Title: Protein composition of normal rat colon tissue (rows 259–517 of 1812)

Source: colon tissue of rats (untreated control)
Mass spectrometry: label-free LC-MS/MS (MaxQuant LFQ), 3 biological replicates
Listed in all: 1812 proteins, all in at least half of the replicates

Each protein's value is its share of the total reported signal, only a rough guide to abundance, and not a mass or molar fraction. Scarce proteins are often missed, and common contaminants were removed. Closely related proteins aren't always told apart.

gene	protein_name	share (ppm)	found_in
Pgm3	Phosphoacetylglucosamine mutase	440	3/3
Pfkp	ATP-dependent 6-phosphofructokinase, platelet type	440	3/3
Dsp	Desmoplakin	440	3/3
Hspa4	Heat shock 70 kDa protein 4	430	3/3
Dbi	Acyl-CoA-binding protein	430	3/3
Tnc	Tenascin C	430	3/3
Rps3	Small ribosomal subunit protein uS3	430	3/3
Myl12b	Myosin regulatory light chain 12B	420	3/3
Gnb1	Guanine nucleotide-binding protein G(I)/G(S)/G(T) subunit beta-1	420	3/3
Idh3a	Isocitrate dehydrogenase [NAD] subunit alpha, mitochondrial	420	3/3
Ywhab	14-3-3 protein beta/alpha	420	3/3
Myl3/Myl1	Myosin light chain 3	420	3/3
Cmpk1	UMP-CMP kinase	420	3/3
Akr1c13	Aldo-keto reductase family 1, member C13	420	3/3
Acads	Short-chain specific acyl-CoA dehydrogenase, mitochondrial	420	3/3
Bgn	Biglycan	420	3/3
Sorbs1	Sorbin and SH3 domain-containing protein 1	420	3/3
Suclg2	Succinate--CoA ligase	420	3/3
Gpa33	Glycoprotein A33	420	3/3
Dpysl3	Dihydropyrimidinase-related protein 3	410	3/3
Tpm4	Tropomyosin alpha-4 chain	410	3/3
Fh	Fumarate hydratase, mitochondrial	400	3/3
Rps12	Small ribosomal subunit protein eS12	400	3/3
Hnrnpa1	Heterogeneous nuclear ribonucleoprotein A1	400	3/3
Ighm	Immunoglobulin heavy constant mu	400	3/3
Akr1a1	Aldo-keto reductase family 1 member A1	400	3/3
Phb1	Prohibitin 1	390	3/3
Ywhah	14-3-3 protein eta	390	3/3
Hadhb	Trifunctional enzyme subunit beta, mitochondrial	390	3/3
Tufm	Elongation factor Tu, mitochondrial	380	3/3
Adh5	Alcohol dehydrogenase class-3	380	3/3
Prdx4	Peroxiredoxin-4	380	3/3
Clic1	Chloride intracellular channel protein 1	380	3/3
Pgd	6-phosphogluconate dehydrogenase, decarboxylating	380	3/3
Dpt	Dermatopontin	370	3/3
Crip1	Cysteine-rich protein 1	370	3/3
Dld	Dihydrolipoyl dehydrogenase, mitochondrial	370	3/3
Atp5f1c	ATP synthase F(1) complex subunit gamma, mitochondrial	370	3/3
Capza2	F-actin-capping protein subunit alpha-2	370	3/3
Copa	Coatomer subunit alpha	370	3/3
Aco1	Cytoplasmic aconitate hydratase	370	3/3
Slmap	Sarcolemmal membrane-associated protein	370	3/3
Ctnnb1	Catenin beta-1	360	3/3
Ddt	D-dopachrome decarboxylase	360	3/3
Ezr	Ezrin	360	3/3
Npm1	Nucleophosmin	360	3/3
Rrbp1	Ribosome-binding protein 1	350	3/3
Ctsb	Cathepsin B	350	3/3
Cct3	T-complex protein 1 subunit gamma	350	3/3
Sfpq	Splicing factor proline and glutamine-rich	350	3/3
Septin2	Septin-2	350	3/3
Myo1c	Unconventional myosin-Ic	350	3/3
Cox6c2	Cytochrome c oxidase subunit 6C-2	350	3/3
Sorbs2	Sorbin and SH3 domain-containing protein 2	350	3/3
Ppib	Peptidyl-prolyl cis-trans isomerase B	350	3/3
Rhoa	Transforming protein RhoA	340	3/3
Hnrnpab	CArG-binding factor A	340	3/3
Lamb2	Laminin subunit beta-2	340	3/3
Atp5pb	ATP synthase peripheral stalk subunit b, mitochondrial	340	3/3
Rpn1	Dolichyl-diphosphooligosaccharide--protein glycosyltransferase subunit 1	340	3/3
Cotl1	Coactosin-like protein	340	3/3
Lcp1	Lymphocyte cytosolic protein 1	330	3/3
Pdia6	Protein disulfide-isomerase A6	330	3/3
Kpnb1	Importin subunit beta-1	330	3/3
Fasn	Fatty acid synthase	330	3/3
Cct8	CCT-theta	330	3/3
Arpc2	Actin-related protein 2/3 complex subunit 2	330	3/3
Gnai2/Gnai1	Guanine nucleotide-binding protein G(i) subunit alpha-2	330	3/3
Rnh1	Ribonuclease inhibitor	330	3/3
Anxa11	Annexin	330	3/3
Col12a1	Collagen alpha-1(XII) chain	320	3/3
Atp2b4	Plasma membrane calcium-transporting ATPase 4	320	3/3
Cct6a	Chaperonin containing Tcp1, subunit 6A (Zeta 1)	320	3/3
Actr2	Actin-related protein 2	320	3/3
Ddx39b	Spliceosome RNA helicase Ddx39b	320	3/3
Hsd17b10	3-hydroxyacyl-CoA dehydrogenase type-2	320	3/3
Pdxdc1	Pdxdc1 protein	320	3/3
Gsr	Glutathione reductase	320	3/3
Phb2	Prohibitin-2	320	3/3
Ddx5	DEAD box protein 5	310	3/3
Hint1	Adenosine 5'-monophosphoramidase HINT1	310	3/3
Epb41l2	Erythrocyte membrane protein band 4.1-like 2	310	3/3
Cct2	T-complex protein 1 subunit beta	310	3/3
Fam98b	Family with sequence similarity 98, member B	310	3/3
Rac1	Ras-related C3 botulinum toxin substrate 1	310	3/3
Eef1g	Elongation factor 1-gamma	310	3/3
Pdlim1	PDZ and LIM domain protein 1	310	3/3
Cox5b	Cytochrome c oxidase subunit 5B, mitochondrial	310	3/3
Fkbp1a	Peptidyl-prolyl cis-trans isomerase FKBP1A	310	3/3
Pdia4	Protein disulfide-isomerase A4	300	3/3
Stip1	Stress-induced-phosphoprotein 1	300	3/3
Uqcrb	Cytochrome b-c1 complex subunit 7	300	3/3
Prdx5	Peroxiredoxin-5, mitochondrial	300	3/3
Acly	ATP-citrate synthase	290	3/3
Adk	Adenosine kinase	290	3/3
Gdi1	Rab GDP dissociation inhibitor alpha	290	3/3
Immt	MICOS complex subunit Mic60	290	3/3
Hnrnpd	Heterogeneous nuclear ribonucleoprotein D0	290	3/3
Ctnnd1	Catenin (Cadherin associated protein), delta 1 (Predicted), isoform CRA_a	280	3/3
Ptbp1	Polypyrimidine tract-binding protein 1	280	3/3
Atic	Bifunctional purine biosynthesis protein ATIC	280	3/3
Pdcd6ip	Programmed cell death 6-interacting protein	280	3/3
Pdhb	Pyruvate dehydrogenase E1 component subunit beta, mitochondrial	280	3/3
Col4a1	Collagen type IV alpha 1 chain	280	3/3
Rps3a	Small ribosomal subunit protein eS1	280	3/3
Rap1b	Ras-related protein Rap-1b	280	3/3
Hnrnph1	Heterogeneous nuclear ribonucleoprotein H	280	3/3
Arf5	ADP-ribosylation factor 5	280	3/3
LOC299282	Serine protease inhibitor A3N	280	3/3
Cse1l	Chromosome segregation 1-like protein	280	3/3
Rpl3	Large ribosomal subunit protein uL3	270	3/3
Mug1	Murinoglobulin-1	270	3/3
Arpc1b	Actin-related protein 2/3 complex subunit 1B	270	3/3
Igg-2a	Ig gamma-2A chain C region	270	3/3
Hmgb2	High mobility group protein B2	270	3/3
Tubb2b	Tubulin beta-2B chain	260	3/3
Eef1d	Elongation factor 1-delta	260	3/3
Ube2n	Ubiquitin-conjugating enzyme E2 N	260	3/3
Ca3	Carbonic anhydrase 3	260	3/3
Rps4x	Small ribosomal subunit protein eS4	260	3/3
Ugt1a6	UDP-glucuronosyltransferase	260	3/3
Arf1/Arf3/Arf2	ADP-ribosylation factor 1	260	3/3
Echs1	Enoyl-CoA hydratase, mitochondrial	260	3/3
Cct4	T-complex protein 1 subunit delta	260	3/3
Pabpc1	Polyadenylate-binding protein 1	250	3/3
Slc25a4	ADP/ATP translocase 1	250	3/3
Ppp1r12a	Protein phosphatase 1 regulatory subunit 12A	250	3/3
Vdac3	Non-selective voltage-gated ion channel VDAC3	250	3/3
Tst	Thiosulfate sulfurtransferase	250	3/3
Pcbp2	Pcbp2 protein	250	3/3
Nit2	Omega-amidase NIT2	250	3/3
Gnb2	Guanine nucleotide-binding protein G(I)/G(S)/G(T) subunit beta-2	250	3/3
Coro1a	Coronin-1A	250	3/3
Ganab	Alpha glucosidase 2 alpha neutral subunit (Predicted)	250	3/3
Hexb	Beta-hexosaminidase subunit beta	250	3/3
Cct7	T-complex protein 1 subunit eta	250	3/3
Anp32a	Acidic leucine-rich nuclear phosphoprotein 32 family member A	240	3/3
Dnpep	Aspartyl aminopeptidase	240	3/3
Ahsg	Alpha-2-HS-glycoprotein	240	3/3
Cct5	T-complex protein 1 subunit epsilon	240	3/3
Rpl7	Large ribosomal subunit protein uL30	240	3/3
Vat1	Synaptic vesicle membrane protein VAT-1 homolog	240	3/3
Tmpo	Lamina-associated polypeptide 2, isoform beta	240	3/3
Scin	Adseverin	240	3/3
Cacna2d1	Voltage-dependent calcium channel subunit alpha-2/delta-1	240	3/3
Psme1	Proteasome activator complex subunit 1	240	3/3
Suclg1	Succinate--CoA ligase [ADP/GDP-forming] subunit alpha, mitochondrial	230	3/3
Dpp3	Dipeptidyl peptidase 3	230	3/3
Bdh1	D-beta-hydroxybutyrate dehydrogenase, mitochondrial	230	3/3
Rps9	Small ribosomal subunit protein uS4	230	3/3
Ctsd	Cathepsin D	230	3/3
Ldhb	L-lactate dehydrogenase B chain	230	3/3
Txndc5	Thioredoxin domain-containing protein 5	230	3/3
Ada	Adenosine deaminase	230	3/3
Atp5f1d	ATP synthase F(1) complex subunit delta, mitochondrial	230	3/3
Zg16	Zymogen granule membrane protein 16	230	3/3
Iqgap2	IQ motif-containing GTPase-activating protein 2	230	3/3
Aldh6a1	Methylmalonate-semialdehyde/malonate-semialdehyde dehydrogenase [acylating], mitochondrial	220	3/3
Srsf1	Serine/arginine-rich splicing factor 1	220	3/3
Ak2	Adenylate kinase 2, mitochondrial	220	3/3
Fabp4	Fatty acid-binding protein, adipocyte	220	3/3
Rps2	Small ribosomal subunit protein uS5	220	3/3
Snrnp200	U5 small nuclear ribonucleoprotein 200 kDa helicase	220	3/3
Sod2	Superoxide dismutase [Mn], mitochondrial	220	3/3
Lama4	Laminin subunit alpha 4	220	3/3
Pkp4	Plakophilin 4	220	2/3
Vasp	Vasodilator-stimulated phosphoprotein	220	3/3
Esyt1	Extended synaptotagmin-1	220	3/3
Canx	Calnexin	220	3/3
Snd1	Staphylococcal nuclease domain-containing protein 1	220	3/3
Rpl10a	Large ribosomal subunit protein uL1	220	3/3
Pdha1	Pyruvate dehydrogenase E1 component subunit alpha, somatic form, mitochondrial	220	3/3
Copb2	Coatomer subunit beta'	220	3/3
Cyb5a	Cytochrome b5	220	3/3
Pgm2	Pgm2 protein	220	3/3
Ivd	Isovaleryl-CoA dehydrogenase, mitochondrial	220	3/3
Ywhag	14-3-3 protein gamma	210	3/3
Aprt	Adenine phosphoribosyltransferase	210	3/3
Rpl5	Large ribosomal subunit protein uL18	210	3/3
Prdx3	Thioredoxin-dependent peroxide reductase, mitochondrial	210	3/3
Ncl	Nucleolin	210	3/3
AABR07048397.1	RRM domain-containing protein	210	3/3
Rpl12	Large ribosomal subunit protein uL11	210	3/3
Tsta3	GDP-4-keto-6-deoxy-D-mannose-3,5-epimerase-4-reductase	210	3/3
Rab11b/Rab11a	Ras-related protein Rab-11B	210	3/3
Eprs	Glutamyl-tRNA synthetase	210	3/3
Akr7a2	Aflatoxin B1 aldehyde reductase member 2	210	3/3
Sh3bgrl	SH3 domain-binding glutamic acid-rich-like protein	210	3/3
Uggt1	UDP-glucose:glycoprotein glucosyltransferase 1	210	3/3
Jup	Junction plakoglobin	210	3/3
Ech1	Delta(3,5)-Delta(2,4)-dienoyl-CoA isomerase, mitochondrial	200	3/3
Lmod1	Leiomodin-1	200	3/3
Rtcb	RNA-splicing ligase RtcB homolog	200	3/3
Tuba1a/Tuba3a	Tubulin alpha-1A chain	200	3/3
Tm9sf2	Transmembrane 9 superfamily member 2	200	3/3
Rplp1	Large ribosomal subunit protein P1	200	3/3
Plg	Plasminogen	200	3/3
Hibadh	3-hydroxyisobutyrate dehydrogenase, mitochondrial	200	3/3
P01836	Ig kappa chain C region, A allele	200	3/3
Glod4	Glyoxalase domain-containing protein 4	200	3/3
Psma5	Proteasome subunit alpha type-5	200	3/3
Rab1b	Ras-related protein Rab-1B	200	3/3
Cand1	Cullin-associated NEDD8-dissociated protein 1	200	3/3
Lama5	Laminin subunit alpha 5	200	3/3
Esd	S-formylglutathione hydrolase	200	3/3
Tpt1	Translationally-controlled tumor protein	200	3/3
Mif	Macrophage migration inhibitory factor	200	3/3
Gsto1	Glutathione S-transferase omega-1	200	3/3
Rps19	Small ribosomal subunit protein eS19	200	3/3
Psma6	Proteasome subunit alpha type-6	200	3/3
Capn2	Calpain-2 catalytic subunit	200	3/3
Tinagl1	Lipocalin 7, isoform CRA_a	200	3/3
Ddx3x	RNA helicase	190	3/3
Rps5	Small ribosomal subunit protein uS7	190	3/3
Cyc1	Cytochrome c-1	190	3/3
Lasp1	LIM and SH3 domain protein 1	190	3/3
Oxct1	Succinyl-CoA:3-ketoacid coenzyme A transferase 1, mitochondrial	190	3/3
Cdh1	Cadherin-1	190	3/3
Septin7	Septin-7	190	3/3
Bsg	Basigin	190	3/3
Uqcrfs1	Cytochrome b-c1 complex subunit Rieske, mitochondrial	190	3/3
Ppp2ca/Ppp2cb	Serine/threonine-protein phosphatase 2A catalytic subunit alpha isoform	190	3/3
Coro1b	Coronin-1B	190	3/3
Akr1c9	3-alpha-hydroxysteroid dehydrogenase	190	3/3
Ndufv1	NADH dehydrogenase [ubiquinone] flavoprotein 1, mitochondrial	190	3/3
Hnrnpc	Heterogeneous nuclear ribonucleoprotein C	190	3/3
Hk1	Hexokinase-1	190	3/3
Atp5pf	ATP synthase peripheral stalk subunit F6, mitochondrial	190	3/3
Acss2	Propionate--CoA ligase	190	3/3
Dynll2	Dynein light chain 2, cytoplasmic	180	3/3
Rpl11	Large ribosomal subunit protein uL5	180	3/3
S100a10	Protein S100-A10	180	3/3
Tardbp	TAR DNA-binding protein 43	180	3/3
Mettl7a	Methyltransferase like 7A, isoform CRA_b	180	3/3
Tspan8	Tetraspanin	180	3/3
Gale	UDP-glucose 4-epimerase	180	3/3
Epx	Eosinophil peroxidase	180	3/3
Hspa2	Heat shock-related 70 kDa protein 2	180	3/3
Apoh	Beta-2-glycoprotein 1	180	3/3
Rpn2	Dolichyl-diphosphooligosaccharide--protein glycosyltransferase subunit 2	180	3/3
Rab7a	Ras-related protein Rab-7a	180	3/3
Septin11	Septin-11	180	3/3
P56571	ES1 protein homolog, mitochondrial	180	3/3
Pck2	Phosphoenolpyruvate carboxykinase (GTP)	180	3/3
Rars1	Arginine--tRNA ligase, cytoplasmic	180	3/3
Fam3d	FAM3 metabolism-regulating-signaling molecule D	180	3/3
Pgm1	Phosphoglucomutase-1	170	3/3
Rps8	Small ribosomal subunit protein eS8	170	3/3
G6pdx	Glucose-6-phosphate 1-dehydrogenase	170	3/3
Pa2g4	Proliferation-associated protein 2G4	170	3/3
Psma7	Proteasome subunit alpha type-7	170	3/3
Itga1	Integrin alpha-1	170	3/3
Ppa1	Inorganic diphosphatase	170	3/3
H1-5	Histone H1.5	170	2/3
Prph	Peripherin	170	3/3
Lap3	Cytosol aminopeptidase	170	3/3
Idh3B	Isocitrate dehydrogenase [NAD] subunit beta, mitochondrial	170	3/3
Arpc4	Actin-related protein 2/3 complex subunit 4	170	3/3
Cdc42	Cell division control protein 42 homolog	170	3/3